== Mus musculus Ntng1 (Netrin-G1) ==

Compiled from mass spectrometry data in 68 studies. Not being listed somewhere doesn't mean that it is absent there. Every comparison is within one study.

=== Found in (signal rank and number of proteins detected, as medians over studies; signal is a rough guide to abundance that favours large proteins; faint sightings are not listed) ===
* cerebrospinal fluid  rank 530 of 1800 (5 studies, 420 to 690)
* thalamus  rank 3100 of 8800 (1 study)
* prefrontal cortex  rank 2900 of 6200 (3 studies, 2400 to 3500)
* striatum  rank 3300 of 7200 (4 studies, 2900 to 4000)
* hippocampus  rank 3100 of 5500 (17 studies, middle half 2900 to 3900)
* cortex  rank 2800 of 4200 (1 study)
* nucleus accumbens  rank 3100 of 5400 (1 study)
* cerebral cortex  rank 3600 of 6900 (6 studies, 2900 to 4500)
* dentate gyrus  rank 3100 of 4700 (1 study)
* brain  rank 3900 of 6800 (18 studies, middle half 2800 to 4300)
* hypothalamus  rank 3800 of 6600 (2 studies, 3100 to 4600)
* neural retina  rank 3800 of 6200 (2 studies, 3200 to 4400)
* retina  rank 4500 of 6700 (4 studies, 3100 to 5000)

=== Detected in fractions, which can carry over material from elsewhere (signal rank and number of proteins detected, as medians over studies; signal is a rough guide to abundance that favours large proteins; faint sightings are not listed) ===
* cerebral cortex, synaptosomes  rank 2300 of 8100 (1 study)

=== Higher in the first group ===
* pexidartinib (PLX3397) microglia depletion vs untreated control — cerebrospinal fluid of 3-month-old C57BL/6J mice — 2.4-fold (n=9)
* P0 vs E17 — neocortex lysate of CD-1 mice — 4.2-fold (n=3)
* 14-week-old vs 4-week-old females — sciatic nerve of C57BL/6J mice — 1.8-fold (n=3)

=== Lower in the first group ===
* spared nerve injury vs sham surgery, 14 days after — sciatic nerve of 4-week-old male mice — 1.6-fold (n=6)

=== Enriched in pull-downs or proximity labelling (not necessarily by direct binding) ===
* light irradiation (100 mA) vs no light — biotin-labeled proteins enriched from mouse cerebellum after in vivo photo-proximity labeling with GRID2 nanobody Nb381-DBF and labeling reagent 3 (Hyd-PEG4-dBt) — quantified only in light 100 mA (n=2)
* anti-IgLON5 antibody-induced IgLON5 cluster proximity labeling vs control IgG labeling — primary hippocampal neurons from wild-type neonatal mice cultured to DIV12, biotinylated by antibody-guided proximity labeling — quantified only in anti-IgLON5 (n=4)

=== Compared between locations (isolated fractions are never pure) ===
* cranial vs spinal motor neurons, both untreated at 0 h — Mus musculus — 1.8-fold higher (n=2)